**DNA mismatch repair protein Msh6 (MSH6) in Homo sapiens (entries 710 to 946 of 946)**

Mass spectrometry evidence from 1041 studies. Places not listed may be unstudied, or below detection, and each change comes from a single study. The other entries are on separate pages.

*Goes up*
- squamous cell carcinoma vs adenocarcinoma — primary non-small cell lung tumours from patients — 3.7x (n=24)
- MDA-MB-231 triple-negative breast cancer cells vs non-tumorigenic MCF-10A cells — human MDA-MB-231 breast cancer cells vs human MCF-10A breast epithelial cells — 1.6x (n=9)
- signet ring carcinoma cells vs non-cancerous epithelial cells — laser-microdissected cells from formalin-fixed prostate tissue of a patient with signet ring cell carcinoma — 2.3x (n=3)
- olaparib plus abiraterone vs olaparib alone (24 h) — patient-derived organoids from metastatic prostate cancer (line B110L) — 2x (n=2)
- 48 h after enzymatic dissociation vs undissociated monolayer — human induced pluripotent stem cell-derived retinal pigment epithelium monolayers — 1.6x (n=3)
- MVA infection (12 h) vs mock-infected (12 h) — PMA-differentiated human THP-1 macrophages — 1.3x (n=2)
- olaparib vs DMSO, both ARH3 knockout with 90 min H2O2 — chromatin fraction of human U2OS ARH3 knockout cells — 1.6x (n=4)

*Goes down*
- 6 Gy irradiation (48 h) vs untreated, in PBRM1 knockout cells — human 1BR3-hTERT immortalized fibroblasts — 2.5x (n=2)
- 22Rv1 prostate cancer cells vs benign RWPE-1 cells, both in MEM — human 22Rv1 prostate cancer cells vs human RWPE-1 benign prostate epithelial cells — 11x (n=3)
- tunicamycin vs untreated, in parental cells — human A375 melanoma cells — 4.2x (n=3, technical repeats)
- 6-thioguanine vs untreated, in parental cells — human A375 melanoma cells — 5.2x (n=3, technical repeats)
- vemurafenib (24 h) vs untreated — human A375 melanoma cells — 1.8x (n=3)
- bleomycin (60 ug/mL, 72 h) vs DMSO control — human A549 lung adenocarcinoma cells — 2.4x (n=5)
- dexamethasone (1 µM, 48 h) vs untreated — human A549 lung adenocarcinoma cells — 1.7x (n=4)
- cisplatin vs dimethylformamide vehicle — human A549 lung carcinoma cells — 1.7x (n=5)
- 4 Gy ionizing radiation vs unirradiated, both PRDX6 knockdown — human A549 lung carcinoma cells — 1.6x (n=3)
- doxycycline-induced EWSR1-FLI1 knockdown vs untreated — human A673 Ewing sarcoma cells with doxycycline-inducible EWSR1-FLI1 shRNA — 1.5x (n=3)
- day 43 vs day 0 of differentiation — human cerebral organoids derived from stem cells — 1.4x (n=4)
- day 70 vs day 0 of differentiation — human cerebral organoids derived from stem cells — 1.7x (n=4)
- day 120 vs day 0 of differentiation — human cerebral organoids derived from stem cells — 1.9x (n=4)
- differentiated cells vs stem cells — differentiated epithelial cells of human colon organoids grown in vitro vs stem cells of human colon organoids grown in vitro — 1.7x (n=3)
- 1% O2 vs 20% O2 for 7 days — primary human coronary artery endothelial cells cultured for 7 days — 1.5x (n=5)
- cortical organoids (IDMA medium) vs undifferentiated iPSCs — 10-week cortical organoids differentiated from human induced pluripotent stem cells vs human induced pluripotent stem cells (UCLiOO017-A-1 line) — 4.3x (n=3)
- cortical organoids (BrainPhys medium) vs undifferentiated iPSCs — 10-week cortical organoids differentiated from human induced pluripotent stem cells vs human induced pluripotent stem cells (UCLiOO017-A-1 line) — 4.8x (n=3)
- everolimus vs DMSO — CT5-3hTERT cancer-associated fibroblast spheroids — 1.6x (n=3)
- luminespib vs DMSO — CT5-3hTERT cancer-associated fibroblast spheroids — 1.6x (n=3)
- omipalisib vs DMSO — CT5-3hTERT cancer-associated fibroblast spheroids — 1.7x (n=3)
- 17-AAG vs DMSO, in wild-type cells — human cultured cell line — 1.6x (n=3)
- 17-AAG vs DMSO, in CHIP knockout cells — human cultured cell line — 1.6x (n=3)
- covalent PIN1 inhibitor CL41 vs DMSO — cultured human cells — 1.4x (n=2)
- LIN28B siRNA vs non-targeting control siRNA — human Daoy medulloblastoma cells — 2.5x (n=3)
- 60 days of differentiation vs undifferentiated stem cells — human neocortex-derived neuroepithelial stem cell cultures — 1.5x (n=3)
- 90 days of differentiation vs undifferentiated stem cells — human neocortex-derived neuroepithelial stem cell cultures — 1.8x (n=3)
- rosiglitazone vs solvent control — adipocytes differentiated in culture from stromal vascular fraction cells of human subcutaneous adipose tissue — 1.8x (n=7)
- menadione vs untreated — human DU145 prostate cancer cells — 2x (n=4)
- embryoid body differentiation vs undifferentiated stem cells — embryoid bodies differentiated from human HS980 embryonic stem cells vs human HS980 embryonic stem cells — 1.6x (n=3)
- orthochromatic stage vs polychromatophilic stage — FACS-sorted erythroid cells from in vitro differentiation of human CD34+ hematopoietic stem and progenitor cells — 1.6x (n=4)
- chronic heat stress 39 °C for 1 day vs 37 °C, Hsp90α knockout — human HEK293T cells — 1.6x (n=3)
- NDUFS2 knockout vs wild type — human HEK293T cells — 2x (n=3)
- LYSET knockout vs wild type — lysosomes purified from human HEK293T cells — 2.3x (n=3)
- day 12 of HC3X differentiation vs day 0 undifferentiated — human induced pluripotent stem cells undergoing hepatogenic differentiation — 9x (n=4)
- day 20 of HC3X differentiation vs day 0 undifferentiated — human induced pluripotent stem cells undergoing hepatogenic differentiation — 5.1x (n=4)
- sodium butyrate (0.5 mM, 5 days) vs undifferentiated — human HL-60 clone 15 cells — 1.5x (n=4)
- sodium butyrate plus IL-5 (5 days) vs undifferentiated — human HL-60 clone 15 cells — 1.6x (n=4)
- narciclasine (24 h) vs DMSO — human HMC3 microglial cells — 1.8x (n=3)
- Torin2 (24 h) vs DMSO — human HMC3 microglial cells — 1.7x (n=3)
- PSTK knockout vs wild type, both treated with BSO — human HT-1080 cells — 1.6x (n=5)
- PHD2 and GSTP1 double knockout vs control — human HT29 colorectal cancer cells — 1.9x (n=3)
- ionizing radiation-induced senescence vs proliferating cells — human hTERT RPE-1 retinal pigment epithelial cells — 6.7x (n=4)
- day 7 vs day 0 of differentiation — human imBMEP-A immortalized bone marrow erythroid progenitor cells — 56x (n=8)
- replicative senescent vs proliferative — NP-40-insoluble fraction of human IMR90 lung fibroblasts — 2x (n=4)
- replicative senescent vs proliferative, both ATP-supplemented — NP-40-insoluble fraction of human IMR90 lung fibroblasts — 1.9x (n=4)
- replicative senescent vs proliferative — NP-40-soluble fraction of human IMR90 lung fibroblasts — 1.7x (n=4)
- replicative senescent vs proliferative, both ATP-supplemented — NP-40-soluble fraction of human IMR90 lung fibroblasts — 1.9x (n=4)
- replicative senescent vs proliferative — total lysate of human IMR90 lung fibroblasts — 1.8x (n=4)
- Inflachromene (5 days) vs untreated — proliferative early-passage human IMR90 lung fibroblasts — 5.7x (n=3)
- DMAG-17 (3 days) vs untreated — proliferative early-passage human IMR90 lung fibroblasts — 2.2x (n=3)
- serum starvation (0.01% FBS, 1 day) vs complete medium — proliferative early-passage human IMR90 lung fibroblasts — 2.6x (n=3)
- hydrogen peroxide (2 h, lysed 24 h later) vs untreated — proliferative early-passage human IMR90 lung fibroblasts — 1.8x (n=3)
- replicative senescence vs proliferative cells — human IMR90 lung fibroblasts — 1.6x (n=4)
- induced hepatocytes vs iPSCs, both control — induced hepatocytes differentiated from human iPSCs in culture vs human induced pluripotent stem cells — 3.4x (n=5)
- Ngn2-induced neurons (18 days) vs hiPSCs — human hiPSC-derived Ngn2-induced neurons vs human hiPSCs — 5x (n=2)
- day 2 vs day 0 of neuronal differentiation — H9 human embryonic stem cells differentiating into induced neurons by NGN2 induction — 1.6x (n=2)
- day 4 vs day 0 of neuronal differentiation — H9 human embryonic stem cells differentiating into induced neurons by NGN2 induction — 2.1x (n=2)
- day 6 vs day 0 of neuronal differentiation — H9 human embryonic stem cells differentiating into induced neurons by NGN2 induction — 2.2x (n=2)
- day 8 vs day 0 of neuronal differentiation — H9 human embryonic stem cells differentiating into induced neurons by NGN2 induction — 2.5x (n=2); this study has 2 more such comparisons
- 9 days of differentiation vs undifferentiated iPSCs — human iPSC-derived NGN2-induced glial-free excitatory neurons (igNeurons) differentiated from iPSCs — 10x (n=3)
- day 40 neurons vs undifferentiated iPSCs — human iPSC-derived NGN2-induced glial-free excitatory neurons (igNeurons) differentiated from iPSCs — 18x (n=3)
- day 7 of neuronal induction vs undifferentiated iPSCs — human iPSC-derived cells carrying doxycycline-inducible NGN2, cultured feeder-free — 4.8x (n=3)
- day 14 of neuronal induction vs undifferentiated iPSCs — human iPSC-derived cells carrying doxycycline-inducible NGN2, cultured feeder-free — 3x (n=3)
- day 60 vs day 5 of maturation, wild type — human iPSC-derived cardiomyocytes — 5.1x (n=3)
- day 60 vs day 5 of maturation, cTnC D65A mutant — human iPSC-derived cardiomyocytes — 2.9x (n=3)
- iPSC-derived endothelial cells (day 21) vs undifferentiated iPSCs — human iPSC-derived endothelial cells vs human induced pluripotent stem cells — 9.9x (n=3)
- day 17 of differentiation vs day 0 — human induced pluripotent stem cells differentiated into keratinocytes in culture — 3.8x (n=5)
- day 7 of neuronal differentiation vs undifferentiated iPSCs — human KOLF2.1J iPSCs differentiated into neurons in culture — 4x (n=5)
- day 10 of neuronal differentiation vs undifferentiated iPSCs — human KOLF2.1J iPSCs differentiated into neurons in culture — 5.4x (n=5)
- day 14 of neuronal differentiation vs undifferentiated iPSCs — human KOLF2.1J iPSCs differentiated into neurons in culture — 6.5x (n=5)
- day 21 of neuronal differentiation vs undifferentiated iPSCs — human KOLF2.1J iPSCs differentiated into neurons in culture — 5.7x (n=5)
- day 28 of neuronal differentiation vs undifferentiated iPSCs — human KOLF2.1J iPSCs differentiated into neurons in culture — 6x (n=5)
- day 3 vs day 0 of doxycycline-induced NGN3 differentiation — human NGN3-inducible iPSC-derived neurons (NGN3m line) differentiated in culture — 1.8x (n=3)
- day 5 vs day 0 of doxycycline-induced NGN3 differentiation — human NGN3-inducible iPSC-derived neurons (NGN3m line) differentiated in culture — 3.7x (n=3)
- day 5 vs day 3 of doxycycline-induced NGN3 differentiation — human NGN3-inducible iPSC-derived neurons (NGN3m line) differentiated in culture — 2.1x (n=3)
- day 7 of differentiation vs day 0 iPSCs — human Ff-I01 iPSCs differentiated into hepatocyte-like cells in 2D culture — 1.4x (n=3)
- day 9 of differentiation vs day 0 iPSCs — human Ff-I01 iPSCs differentiated into hepatocyte-like cells in 2D culture — 1.8x (n=3)
- day 11 of differentiation vs day 0 iPSCs — human Ff-I01 iPSCs differentiated into hepatocyte-like cells in 2D culture — 2.4x (n=3)
- day 13 of differentiation vs day 0 iPSCs — human Ff-I01 iPSCs differentiated into hepatocyte-like cells in 2D culture — 3.8x (n=3); this study has 2 more such comparisons
- basal-out suspension culture vs Matrigel culture, both in differentiation medium for 6 days — human jejunal enteroids derived from adult stem cells — 2.6x (n=4)
- apical-out suspension culture vs Matrigel culture, both in differentiation medium for 6 days — human jejunal enteroids derived from adult stem cells — 6.7x (n=4)
- PMA vs untreated, in SNORD127-inactivated cells — human K562 cells with SNORD127 gene inactivated — 1.6x (n=3)
- PMA vs untreated, in SNORD98-inactivated cells — human K562 cells with SNORD98 gene inactivated — 1.6x (n=4)
- PMA vs untreated, in SNORD91A-inactivated cells — human K562 cells with SNORD91A gene inactivated — 1.6x (n=4)
- heat shock (0 h recovery) vs mock shock — NP-40-soluble proteins of human K562 cells — 1.7x (n=3)
- heat shock (1 h recovery) vs mock shock — NP-40-soluble proteins of human K562 cells — 1.6x (n=3)
- heat shock (2 h recovery) vs mock shock — NP-40-soluble proteins of human K562 cells — 1.6x (n=3)
- heat shock (3 h recovery) vs mock shock — NP-40-soluble proteins of human K562 cells — 1.6x (n=3)
- differentiation day 1 (24 h) vs proliferating myoblasts (day -1) — immortalized human KM155C25 skeletal muscle satellite cells — 1.4x (n=3)
- differentiation day 2 (48 h) vs proliferating myoblasts (day -1) — immortalized human KM155C25 skeletal muscle satellite cells — 1.5x (n=3)
- differentiation day 3 (72 h) vs proliferating myoblasts (day -1) — immortalized human KM155C25 skeletal muscle satellite cells — 1.6x (n=3)
- differentiation day 4 (96 h) vs proliferating myoblasts (day -1) — immortalized human KM155C25 skeletal muscle satellite cells — 1.7x (n=3)
- LNCaP prostate cancer cells vs benign RWPE-1 cells, both in MEM — human LNCaP prostate cancer cells vs human RWPE-1 benign prostate epithelial cells — quantified only in RWPE-1 MEM (n=3)
- day 15 of differentiation vs day 0, wild type — human LUHMES cells differentiated towards neurons in culture — 2.6x (n=3)
- TGF-β1 (10 days) vs untreated — human MCF10A cells — 1.3x (n=2)
- FGF2 (24 h) vs control — human MCF-7 breast cancer cells — 1.7x (n=3)
- palbociclib (7 days) vs DMSO, in serum-containing medium — human MDA-MB-231 breast cancer cells — 2.5x (n=2)
- palbociclib (7 days) vs DMSO, serum-free medium for the last 24 h — human MDA-MB-231 breast cancer cells — 2.2x (n=3)
- CPYPP (10 µM, 24 h) vs untreated — human MDA-MB-435 cells — 2.1x (n=2)
- doxycycline-induced CTTN knockdown vs uninduced — Mel-167 circulating melanoma tumor cell line with doxycycline-inducible CTTN shRNA — 1.9x (n=3)
- doxycycline-induced EWSR1-FLI1 knockdown vs untreated — human MHH-ES-1 Ewing sarcoma cells with doxycycline-inducible EWSR1-FLI1 shRNA — 1.7x (n=3)
- palbociclib (24 h) vs DMSO — human MM.1S multiple myeloma cells — 1.5x (n=2)
- YKL-06-102 (24 h) vs DMSO — human MM.1S multiple myeloma cells — 1.4x (n=2)
- E14 (1 µM, 18 h) vs DMSO — human MM.1S multiple myeloma cells — 1.5x (n=4)
- differentiation time point 10 vs time point 1 — human iPSC-derived patterned motor neurons — 1.9x (n=2)
- day 10 vs day 1 of differentiation, without IGF1 — primary human myotubes differentiated in culture from skeletal muscle myoblasts in serum-free medium — 1.8x (n=4)
- day 10 vs day 1 of differentiation, with IGF1 — primary human myotubes differentiated in culture from skeletal muscle myoblasts in serum-free medium — 1.8x (n=4)
- neural progenitor cells vs pluripotent stem cells — neural progenitor cells differentiated from human induced pluripotent stem cells vs human induced pluripotent stem cells — 4.8x (n=6)
- doxycycline-induced CDS2 knockout vs DMSO vehicle — human OMM2.5 uveal melanoma cells expressing Cas9 with a doxycycline-inducible CDS2 sgRNA — 1.8x (n=3)
- RMC-7977 (168 h) vs DMSO — human PANC-1 pancreatic cancer cells — 1.7x (n=3)
- day 59 duct-like organoids vs day 13 pancreatic progenitors — pancreatic cells differentiated in vitro from human embryonic stem cell line HUES8 — 1.9x (n=3)
- compound T (48 h) vs DMSO — human PC3 cells — 1.6x (n=3)
- β-boswellic acid (50 µM, 48 h) vs untreated — human PC-3 prostate cancer cells — 1.8x (n=3)
- day 3 vs day 0 of neuronal induction, 2D culture — human ReNcell neural stem cells differentiated into neurons — 2.1x (n=2)
- day 8 vs day 0 of neuronal induction, 2D culture — human ReNcell neural stem cells differentiated into neurons — 2.5x (n=2)
- day 18 vs day 0 of neuronal induction, 2D culture — human ReNcell neural stem cells differentiated into neurons — 2.6x (n=2)
- day 3 vs day 0 of neuronal induction, 3D culture — human ReNcell neural stem cells differentiated into neurons — 1.6x (n=2); this study has 2 more such comparisons
- palbociclib 6 days vs 2 days — human RPE1 cells arrested in G1 with palbociclib — 1.6x (n=3)
- retinoic acid (7 days) vs vehicle — human SH-SY5Y neuroblastoma cells — 1.7x (n=3)
- FT671 vs DMSO, undifferentiated — human SH-SY5Y neuroblastoma cells — 1.8x (n=3)
- retinoic acid in 10% FBS for 6 days vs undifferentiated — human SH-SY5Y neuroblastoma cells — 1.5x (n=3)
- retinoic acid then retinoic acid plus TPA in 10% FBS for 6 days vs undifferentiated — human SH-SY5Y neuroblastoma cells — 1.5x (n=3)
- differentiation for 10 days vs undifferentiated, wild type — human SH-SY5Y neuroblastoma cells — 3.4x (n=3)
- Sertoli cell only syndrome vs obstructive azoospermia with normal spermatogenesis — formalin-fixed paraffin-embedded testis biopsies from men with azoospermia — 3.7x (n=9)
- PMA-differentiated M0 macrophages vs undifferentiated THP-1 monocytes — PMA-differentiated human THP-1 macrophages vs human THP-1 cells — 2.9x (n=3)
- 2% DMSO vs N2B27 medium without DMSO — human naive pluripotent stem cells differentiated in 2D culture toward trophectoderm — 2x
- TA shRNA knockdown vs no knockdown, both with doxycycline for 9 days — human WaGa Merkel cell carcinoma cells — 1.9x (n=3)
- TA shRNA knockdown vs wild type (10 days) — human WaGa Merkel cell carcinoma cells — 1.7x (n=3)
- aging vs control — human WI-38 fibroblast cells — 3.2x

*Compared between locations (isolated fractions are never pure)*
- embryonal carcinoma cells vs foreskin fibroblasts — Homo sapiens — 230x higher (n=3)
- blood outgrowth endothelial cells vs umbilical vein endothelial cells, both untreated — Homo sapiens — 2.1x lower (n=3)
- immune-enriched vs tumor-enriched cellular neighborhood — archival FFPE triple-negative breast cancer tissue, laser-microdissected cellular neighborhoods — 2.4x lower (n=4)
- cancer-associated fibroblasts vs cancer cell lines — Homo sapiens — 2.4x lower (n=3)
- DCX-YFP high vs DCX-YFP negative cells, time point 1 — FACS-sorted cells from human cerebral organoids carrying a DCX-YFP reporter — 2.7x lower (n=3)
- DCX-YFP positive vs negative cells, time point 2 — FACS-sorted cells from human cerebral organoids carrying a DCX-YFP reporter — 6.7x lower (n=3)
- cortical plate vs ventricular zone — microdissected layers of human developing neocortex — 4.3x lower (n=4, technical repeats)
- nucleus vs cytoplasm in mock-infected cells — Homo sapiens cultured cells — 8.3x lower (n=4)
- embryonic stem cells vs foreskin fibroblasts — Homo sapiens — 150x higher (n=3)
- fibroblasts vs embryonic stem cells — Homo sapiens — 2x lower (n=3)
- fibroblasts vs iPSCs — Homo sapiens — 3.6x lower (n=3)
- foreskin fibroblasts vs H9 embryonic stem cells — Homo sapiens — 2x lower (n=3)
- foreskin fibroblasts vs HS980 embryonic stem cells — Homo sapiens — 2.6x lower (n=3)
- immortalized HCMEC/D3 cells vs primary HBMVEC — Homo sapiens — 1.5x higher (n=3)
- HCT116 vs HCT15 cells, both with BSA vehicle — Homo sapiens — quantified only in HCT116 BSA (n=6)
- nuclear fraction vs cytoplasmic fraction — Homo sapiens HEK293F cells — 2.3x higher (n=4)
- microsomes vs cell lysate — human HEK293T cells expressing cleavable epitope-tagged REEP5 — 1.6x lower (n=3)
- microsomes vs cell lysate — human HEK293T cells expressing cleavable epitope-tagged SEC61b — 1.7x lower (n=3)
- HT-29 cells vs iPSCs — Homo sapiens — 2.4x lower (n=3)
- HUVECs vs iPSCs — Homo sapiens — 7.7x lower (n=3)
- hiPS cells vs HEK293 cells, both carrying inducible KRAB-dCas9 — Homo sapiens — 1.9x higher (n=3)
- neurites vs somata, wild-type ZNF804A — Homo sapiens iPSC-derived cortical neurons — 2.1x lower (n=5)
- CD44-negative GLAST-negative oligodendrocyte-like cells vs CD44-positive GLAST-positive astrocyte-like cells — sorted cells of the IDH1-mutant astrocytoma-derived line LGG275 after growth factor withdrawal — 1.6x higher (n=3)
- liver sinusoidal endothelial cells vs hepatocytes — Homo sapiens — 19x higher (n=3)
- low-density vs normal-density neutrophils, both from G-CSF-treated donors — Homo sapiens — 6.7x higher (n=6)
- MCF-7 vs HEK293 cells — Homo sapiens — 1.8x lower (n=3)
- MoVes vs small EVs — extracellular vesicles from human MDA-MB-231 breast cancer cells — 4.1x lower (n=3)
- nucleus vs whole cell input — human neural stem cells — 1.6x higher (n=4)
- nucleus vs cytosol — human neural stem cells — 2x higher (n=4)
- hSYN1::dTomato+ neurons vs SOX2::EGFP+ progenitors at day 40 — Homo sapiens — 2x lower (n=3)
- hSYN1::dTomato+ neurons vs SOX2::EGFP+ progenitors at day 60 — Homo sapiens — 1.8x lower (n=3)
- hSYN1::dTomato+ neurons vs SOX2::EGFP+ progenitors at day 90 — Homo sapiens — 1.5x lower (n=3)
- hSYN1::dTomato+ neurons vs SOX2::EGFP+ progenitors at day 120 — Homo sapiens — 1.3x lower (n=3)
- RKO cells vs iPSCs — Homo sapiens — 2.1x lower (n=3)
- RS4;11 B-ALL cells vs EBV B lymphoblastoid cells — Homo sapiens cell surface — quantified only in EBV B cells (n=3)
- small membrane-bound remnants vs cell lysate — human SW620 colorectal cancer cells — quantified only in SW620 lysate (n=3)
- whole adipose tissue vs stromal vascular fraction — Homo sapiens — 11x higher (n=7)

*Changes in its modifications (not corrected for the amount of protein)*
- K518 ubiquitination (diGly remnant on lysine) (A0A087WWJ1): CCNF knockout vs wild type — human SH-SY5Y cells — 1.6x lower (n=4)
- S137 phosphorylation (P52701): 18 nM carfilzomib (24 h) vs DMSO — human MM.1S multiple myeloma cells — 3.9x lower (n=3)
- S137 phosphorylation (P52701): cisplatin for 24 h vs untreated, V5-CT45 cells — human OVCAR5 ovarian cancer cells — 1.9x lower (n=4)
- S137 phosphorylation (P52701): vvDD-IL2 vaccinia virus infection vs mock — human PANC-1 pancreatic carcinoma cells — 1.3x lower (n=4)
- S137 phosphorylation (P52701): DYRK1B-SFB overexpression (doxycycline, 36 h) vs DYRK1B control line — human RPE1 epithelial cells — 3.4x lower (n=2)
- S137 phosphorylation (P52701): DYRK1A(WT)-SFB overexpression vs parental — human RPE-1 retinal pigment epithelial cells — 2.7x lower (n=4)
- S137 phosphorylation (P52701): kinase-dead DYRK1A(K188R)-SFB vs wild-type DYRK1A-SFB overexpression — human RPE-1 retinal pigment epithelial cells — 2.4x higher (n=4)
- S137 phosphorylation (P52701): 10 µM ALGERNON (72 h) vs untreated — human U251 glioblastoma cells — 1.6x higher (n=4)
- S14 phosphorylation (P52701): 30 min anti-IgM stimulation vs unstimulated, both with DMSO solvent — human BL-2 Burkitt lymphoma cells — 1.5x lower (n=2)
- S14 phosphorylation (P52701): orthochromatic stage vs polychromatophilic stage — FACS-sorted erythroid cells from in vitro differentiation of human CD34+ hematopoietic stem and progenitor cells — 2.5x lower (n=4)
- S14 phosphorylation (P52701): MRTX1257 (24 h) vs DMSO — human MIA PaCa-2 pancreatic cancer cells — 1.5x lower (n=4)
- S14 phosphorylation (P52701): vvDD-IL2 vaccinia virus infection vs mock — human PANC-1 pancreatic carcinoma cells — 1.6x lower (n=4)
- S14 phosphorylation (P52701): DYRK1B-SFB overexpression (doxycycline, 36 h) vs DYRK1B control line — human RPE1 epithelial cells — 2.7x lower (n=2)
- S14 phosphorylation (P52701): DYRK1A(WT)-SFB overexpression vs parental — human RPE-1 retinal pigment epithelial cells — 3.3x lower (n=4)
- S14 phosphorylation (P52701): kinase-dead DYRK1A(K188R)-SFB vs wild-type DYRK1A-SFB overexpression — human RPE-1 retinal pigment epithelial cells — 2.8x higher (n=4)
- S14 phosphorylation (P52701): 4 days vs 0 min of differentiation — human pluripotent stem cells differentiating into cerebral organoids — 1.3x lower (n=4)
- S14 phosphorylation (P52701): 8 days vs 0 min of differentiation — human pluripotent stem cells differentiating into cerebral organoids — 1.3x lower (n=4)
- S14 phosphorylation (P52701): MRTX1257 (72 h) vs DMSO — human SW837 colorectal cancer cells — 1.6x lower (n=4)
- S14 phosphorylation (P52701): 10 µM ALGERNON (72 h) vs untreated — human U251 glioblastoma cells — 1.5x higher (n=4)
- S14 phosphorylation (P52701): ionizing irradiation vs untreated, RNA-Bee lysis — human U2OS osteosarcoma cells — 1.6x lower (n=3)
- S227 phosphorylation (P52701): vvDD-IL2 vaccinia virus infection vs mock — human PANC-1 pancreatic carcinoma cells — 1.3x lower (n=4)
- S227 phosphorylation (P52701): DYRK1A(WT)-SFB overexpression vs parental — human RPE-1 retinal pigment epithelial cells — 2.3x lower (n=4)
- S227 phosphorylation (P52701): kinase-dead DYRK1A(K188R)-SFB vs wild-type DYRK1A-SFB overexpression — human RPE-1 retinal pigment epithelial cells — 3.3x higher (n=4)
- S227 phosphorylation (P52701): LB-100 (4 µM, 12 h) vs untreated — human SW-480 colorectal adenocarcinoma cells — 1.7x lower (n=4)
- S227 phosphorylation (P52701): 10 µM ALGERNON (72 h) vs untreated — human U251 glioblastoma cells — 1.7x higher (n=4)
- S227 phosphorylation (P52701): ETC-159 (56 h) vs vehicle — orthotopic xenograft tumours of human HPAF-II pancreatic cancer cells in NSG mice — 2.6x lower (n=5)
- S252 phosphorylation (P52701): LB-100 (4 µM, 12 h) vs untreated — human SW-480 colorectal adenocarcinoma cells — 1.9x lower (n=4)
- S254 phosphorylation (P52701): cisplatin for 24 h vs untreated, V5 control cells — human OVCAR5 ovarian cancer cells — 4.7x higher (n=4)
- S254 phosphorylation (P52701): cisplatin for 24 h vs untreated, V5-CT45 cells — human OVCAR5 ovarian cancer cells — 4.7x higher (n=4)
- S261 phosphorylation (P52701): LB-100 (4 µM, 12 h) vs untreated — human SW-480 colorectal adenocarcinoma cells — 1.9x lower (n=4)
- S261 phosphorylation (P52701): MRTX1257 (72 h) vs DMSO — human SW837 colorectal cancer cells — 2.1x higher (n=4)
- S309 phosphorylation (P52701): PPP1R9B knockout vs parental cells — human MDA-MB-231 breast cancer cells — 11x higher (n=3)
- S309 phosphorylation (P52701): DYRK1B-SFB overexpression (doxycycline, 36 h) vs DYRK1B control line — human RPE1 epithelial cells — 1.8x lower (n=2)
- S321 phosphorylation (P52701): 8 days vs 0 min of differentiation — human pluripotent stem cells differentiating into cerebral organoids — 1.7x lower (n=4)
- S41 phosphorylation (P52701): vvDD-IL2 vaccinia virus infection vs mock — human PANC-1 pancreatic carcinoma cells — 1.3x lower (n=4)
- S41 phosphorylation (P52701): USP7 inhibitor (4 h) vs untreated — human retinal pigment epithelial cells — 1.5x higher (n=2)
- S41 phosphorylation (P52701): 8 days vs 0 min of differentiation — human pluripotent stem cells differentiating into cerebral organoids — 1.4x lower (n=4)
- S43 phosphorylation (P52701): 10% serum (10 min) vs untreated — human HepG2 cells — 2.3x higher (n=4)
- S43 phosphorylation (P52701): USP7 inhibitor (4 h) vs untreated — human retinal pigment epithelial cells — 1.6x higher (n=2)
- S43 phosphorylation (P52701): DYRK1B-SFB overexpression (doxycycline, 36 h) vs DYRK1B control line — human RPE1 epithelial cells — 1.4x higher (n=2)
- S43 phosphorylation (P52701): DYRK1A(WT)-SFB overexpression vs parental — human RPE-1 retinal pigment epithelial cells — 2.2x lower (n=4)
- S63 and/or S65 phosphorylation (P52701): 500 nM HSND80 (4 h) vs DMSO — human MDA-MB-231 breast cancer cells — 3.1x lower (n=4)
- S65 phosphorylation (P52701): okadaic acid vs untreated — human retinal pigment epithelial cells — 1.4x lower (n=3)
- S79 phosphorylation (P52701): 10% serum (10 min) vs untreated — human cardiac myocytes (HCM) in culture — 5.2x higher (n=4)
- S79 phosphorylation (P52701): vvDD-IL2 vaccinia virus infection vs mock — human PANC-1 pancreatic carcinoma cells — 2.2x lower (n=4)
- S79 phosphorylation (P52701): USP7 inhibitor (4 h) vs untreated — human retinal pigment epithelial cells — 1.4x higher (n=2)
- S79 phosphorylation (P52701): okadaic acid vs untreated — human retinal pigment epithelial cells — 3x higher (n=3)
- S79 phosphorylation (P52701): DYRK1A(WT)-SFB overexpression vs parental — human RPE-1 retinal pigment epithelial cells — 2x lower (n=4)
- S79 phosphorylation (P52701): kinase-dead DYRK1A(K188R)-SFB vs wild-type DYRK1A-SFB overexpression — human RPE-1 retinal pigment epithelial cells — 2.1x higher (n=4)
- S830 phosphorylation (P52701): hypoxia and glucose deprivation vs normoxia and glucose-replete — human 5637 bladder cancer cells — 2x lower (n=3)
- S830 phosphorylation (P52701): MRTX1257 (24 h) vs DMSO — human NCI-H358 lung cancer cells — 1.4x lower (n=4)
- S830 phosphorylation (P52701): PIM3 overexpression vs control — human liver cancer cells — 1.6x higher (n=3)
- S830 phosphorylation (P52701): cisplatin for 24 h vs untreated, V5 control cells — human OVCAR5 ovarian cancer cells — 2x lower (n=4)
- S830 phosphorylation (P52701): cisplatin for 24 h vs untreated, V5-CT45 cells — human OVCAR5 ovarian cancer cells — 2.9x lower (n=4)
- S830 phosphorylation (P52701): vvDD-IL2 vaccinia virus infection vs mock — human PANC-1 pancreatic carcinoma cells — 1.4x lower (n=4)
- S830 phosphorylation (P52701): okadaic acid vs untreated — human retinal pigment epithelial cells — 1.4x lower (n=3)
- S830 phosphorylation (P52701): DYRK1A(WT)-SFB overexpression vs parental — human RPE-1 retinal pigment epithelial cells — 4x lower (n=4)
- S830 phosphorylation (P52701): kinase-dead DYRK1A(K188R)-SFB vs wild-type DYRK1A-SFB overexpression — human RPE-1 retinal pigment epithelial cells — 4x higher (n=4)
- S830 phosphorylation (P52701): 8 days vs 0 min of differentiation — human pluripotent stem cells differentiating into cerebral organoids — 1.3x lower (n=4)
- S830 phosphorylation (P52701): MRTX1257 (24 h) vs DMSO — human SW837 colorectal cancer cells — 1.5x lower (n=4)
- S87 phosphorylation (P52701): vvDD-IL2 vaccinia virus infection vs mock — human PANC-1 pancreatic carcinoma cells — 2.7x higher (n=4)
- S935 phosphorylation (P52701): USP7 inhibitor (4 h) vs untreated — human retinal pigment epithelial cells — 2.6x higher (n=2)
- S935 phosphorylation (P52701): okadaic acid vs untreated — human retinal pigment epithelial cells — 2.3x higher (n=3)
- T319 phosphorylation (P52701): 30 min anti-IgM stimulation vs unstimulated, both with DMSO solvent — human BL-2 Burkitt lymphoma cells — 3.1x lower (n=2)